# Proteins of the adult mouse tectum [1-325 of 6514]

The tectum (superior and inferior colliculi of the midbrain) was taken from adult mice with floxed Atxn2l alleles, with or without a tamoxifen-inducible CamK2a-promoter Cre. Tamoxifen was given at 2–3 months and tissue collected at about 9 months. Both genotypes are pooled to describe the tissue.

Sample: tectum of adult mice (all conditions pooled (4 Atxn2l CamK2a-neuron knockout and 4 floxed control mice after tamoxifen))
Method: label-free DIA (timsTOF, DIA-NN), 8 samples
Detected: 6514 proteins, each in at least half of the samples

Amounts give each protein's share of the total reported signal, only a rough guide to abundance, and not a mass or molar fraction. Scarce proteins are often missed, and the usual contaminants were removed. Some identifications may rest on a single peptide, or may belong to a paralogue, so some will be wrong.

Gene	Abundance (ppm)	Detected in
TPI1	15000	8/8
ATP5F1A	15000	8/8
ATP1A3	12000	8/8
STXBP1	11000	8/8
TUBB4B	8300	8/8
YWHAZ	7200	8/8
ALDOA	7100	8/8
YWHAE	6600	8/8
ATP1A2	6400	8/8
ATP5F1B	6200	8/8
STX1B	5500	8/8
HSPA8	5400	8/8
ATP6V1E1	5300	8/8
CFL1	5100	8/8
COX6C	4600	7/8
ATP1B1	4400	8/8
NCAM1	4200	8/8
ATP1B2	4200	8/8
VDAC1	4200	8/8
MBP	4200	8/8
CNP	4100	8/8
ENO1	3900	8/8
VDAC2	3800	8/8
NEFM	3700	8/8
NEFL	3700	8/8
ENO2	3600	8/8
NSF	3500	8/8
HSPD1	3500	8/8
YWHAQ	3300	8/8
NDUFA4	3200	8/8
DNM1	3200	8/8
YWHAG	3100	8/8
SLC1A2	3000	8/8
VSNL1	3000	8/8
SYP	3000	8/8
GPI	3000	8/8
RAB3A	3000	8/8
ATP6V1A	3000	8/8
TUBB3	2800	8/8
CLTC	2700	8/8
PLP1	2700	8/8
SYT1	2700	8/8
HK1	2700	8/8
GOT1	2600	8/8
PACSIN1	2600	8/8
CLTB	2600	8/8
SNAP25	2600	8/8
MDH1	2600	8/8
PGK1	2500	8/8
SYN1	2500	8/8
SPTAN1	2400	8/8
MIF	2400	8/8
GNAO1	2400	8/8
PKM	2400	8/8
GLUL	2400	8/8
ACO2	2400	8/8
ALDOC	2400	8/8
DPYSL2	2400	8/8
MAPT	2400	8/8
SUCLG1	2300	8/8
UQCRB	2200	8/8
IMPA1	2200	8/8
GSTM5	2200	8/8
NDRG2	2200	8/8
ATP6V1B2	2200	8/8
IDH3A	2200	8/8
PRDX1	2200	8/8
CKB	2200	8/8
AP2B1	2200	8/8
INA	2200	8/8
EPB41L3	2100	8/8
HSP90AA1	2100	8/8
SPTBN1	2100	8/8
ATP5F1C	2000	8/8
CYCS	2000	8/8
CALB2	2000	8/8
UQCRC1	2000	8/8
PCSK1N	2000	8/8
YWHAH	1900	8/8
ATP4A	1900	8/8
TUBB2B	1900	8/8
ATP6V0A1	1900	8/8
PAFAH1B1	1900	8/8
TUBB	1900	8/8
GAPDH	1900	8/8
ATP6V1H	1900	8/8
QDPR	1900	8/8
NDUFV1	1900	8/8
TUBB4A	1800	8/8
LDHB	1800	8/8
DSTN	1800	8/8
NAPB	1800	8/8
SUCLG2	1800	8/8
MDH2	1800	8/8
NME1	1800	8/8
PFN2	1800	8/8
GOT2	1700	8/8
NDUFB10	1700	8/8
STIP1	1700	8/8
SH3GL2	1700	8/8
GAD2	1700	8/8
SEPTIN7	1700	8/8
ATP2B3	1700	8/8
ATP5PB	1700	8/8
MAP1B	1600	8/8
ALB	1600	8/8
VDAC3	1600	8/8
SIRT2	1600	8/8
ATP6V0D1	1600	8/8
STX1A	1600	8/8
RHOB	1500	8/8
COX5B	1500	8/8
TUBB2A	1500	8/8
AHCYL1	1500	8/8
ENO3	1500	8/8
ATP2B2	1500	8/8
CSRP1	1500	8/8
PPIA	1500	8/8
RTN3	1500	8/8
CNTN1	1500	8/8
EEF2	1500	8/8
GNG2	1500	8/8
RAN	1500	8/8
DLD	1400	8/8
NEFH	1400	8/8
PCP4	1400	8/8
GSTP1	1400	8/8
UQCRC2	1400	8/8
SNAP91	1400	8/8
GLUD1	1400	8/8
PGAM1	1400	8/8
TNR	1400	8/8
UCHL1	1400	8/8
H4C16	1400	8/8
RHOA	1400	8/8
CALR	1400	8/8
HNRNPA2B1	1300	8/8
SEPTIN4	1300	8/8
MAG	1300	8/8
RPS14	1300	8/8
PEBP1	1300	8/8
GNB1	1300	8/8
GNB2	1300	8/8
SLC12A5	1300	8/8
CANX	1300	8/8
GFAP	1300	8/8
IDH3G	1300	8/8
SEPTIN3	1300	8/8
AP2M1	1300	8/8
SDHA	1300	8/8
NDUFS5	1300	8/8
NDUFS1	1200	8/8
RHOG	1200	8/8
TAGLN3	1200	8/8
ATP1A1	1200	8/8
MT1F	1200	8/8
RPS3A	1200	8/8
AHCY	1200	8/8
SUCLA2	1200	8/8
NDUFS2	1200	8/8
MAPRE3	1200	8/8
DLST	1200	8/8
IDH3B	1200	8/8
ATP5ME	1200	8/8
FTH1	1200	8/8
SLC25A12	1200	8/8
PRDX5	1200	8/8
PDHA1	1200	8/8
HSPA9	1200	8/8
PDHB	1200	8/8
UBA1	1200	8/8
HPRT1	1200	8/8
ADD1	1200	8/8
ABAT	1100	8/8
CA2	1100	8/8
AP2S1	1100	8/8
DNM1L	1100	8/8
MAP2	1100	8/8
SOD2	1100	8/8
PVALB	1100	8/8
PURA	1100	8/8
COX6B1	1100	8/8
ANXA5	1100	8/8
SLC25A3	1100	8/8
PPP2R1A	1100	8/8
PPP3CA	1100	8/8
TUFM	1100	8/8
CAPZB	1100	8/8
RPL34	1000	8/8
CAMK2A	1000	8/8
HNRNPD	1000	8/8
PRDX3	1000	8/8
SFXN5	1000	8/8
CORO1C	1000	8/8
HSPA5	1000	8/8
RPH3A	1000	8/8
GLS	990	8/8
CAMK2B	990	8/8
ACTR2	990	8/8
SLC44A1	980	8/8
NDUFS4	980	8/8
VCP	980	8/8
DYNLRB1	970	8/8
RPL7A	970	8/8
PTGES3	960	8/8
CAMK2G	960	8/8
GDI1	950	8/8
YWHAB	950	8/8
ACOT7	950	8/8
SYN2	950	8/8
SARS1	940	8/8
CAMK2D	940	8/8
NDRG3	940	8/8
RAC1	930	8/8
MAP6	920	8/8
SLC25A5	920	8/8
CRMP1	910	8/8
ALDH5A1	910	8/8
SCAMP5	900	8/8
IMMT	900	8/8
RPS6	900	8/8
NDUFV2	890	8/8
CPLX2	890	8/8
ATP2A2	880	8/8
PFKM	880	8/8
CCT3	880	8/8
SYT2	870	8/8
RPL10	870	8/8
NAPA	870	8/8
HSP90AB1	870	8/8
TUBA4A	860	8/8
MAP2K1	860	8/8
HNRNPU	850	8/8
OTUB1	850	8/8
RPS12	850	8/8
RAB7A	840	8/8
CCT2	840	8/8
HSPA12A	840	8/8
DLAT	840	8/8
S100B	840	8/8
PGM1	830	8/8
RAB2A	830	8/8
NONO	830	8/8
LSAMP	820	8/8
TPPP	820	8/8
NAPG	820	8/8
PRDX6	810	8/8
DYNC1H1	800	8/8
CCT8	790	8/8
CAND1	790	8/8
SEPTIN11	790	8/8
DYNLL2	790	8/8
OAT	780	8/8
MARCKS	780	8/8
CISD1	780	8/8
ALDH6A1	780	8/8
NDRG1	780	8/8
RPS23	780	8/8
PCBP1	770	8/8
ATP6V1F	770	8/8
ATP6V1C1	770	8/8
ATP6V1G2	770	8/8
VAPB	760	8/8
HIBADH	760	8/8
MAPK1	760	8/8
LY6H	760	8/8
SLC25A11	760	8/8
RAD23B	750	8/8
MAP1A	750	8/8
ANK2	750	8/8
ATP2B1	750	8/8
CMPK1	750	8/8
TKT	750	8/8
PHYHIPL	750	8/8
CAP1	750	8/8
SCRN1	740	8/8
PRKAR2A	740	8/8
LGI3	740	8/8
NDUFA8	730	8/8
SV2A	730	8/8
DNAJC5	730	8/8
UQCRQ	720	8/8
RPL28	720	8/8
RPL32	720	8/8
MYH10	720	8/8
TOMM22	720	8/8
ANXA6	720	8/8
UBE2V2	720	8/8
RPL35	710	8/8
PYGB	710	8/8
SDHB	710	8/8
TSC22D1	710	8/8
AKR1A1	710	8/8
ASS1	700	8/8
CS	700	8/8
NTM	700	8/8
HNRNPAB	700	8/8
CDC42	700	8/8
SCG2	700	8/8
PFN1	700	8/8
CLTA	700	8/8
H1-0	700	8/8
NDUFAB1	700	8/8
ACADL	690	8/8
NDUFA13	690	8/8
DMXL2	690	8/8
ETFA	690	8/8
KPNB1	690	8/8
HNRNPA3	680	8/8
ARPC2	680	8/8
GNG3	680	8/8
OMG	680	8/8
RPS3	670	8/8
CHMP4B	670	8/8
NDUFA7	670	8/8
ATP5F1D	670	8/8
AP2A1	670	8/8
CDK5	670	8/8
OGDH	670	8/8
ADD2	660	8/8
CFL2	660	8/8
HNRNPL	660	8/8
NLRX1	660	8/8
SLC25A22	660	8/8
RPS2	660	8/8

Neurofilament medium and light chains and the Na+/K+-ATPase subunits ATP1A2 and ATP1B2 rank high, alongside the myelin proteins MBP and CNP, in keeping with the myelinated midbrain. Glycolytic enzymes and synaptic proteins fill much of the remaining top.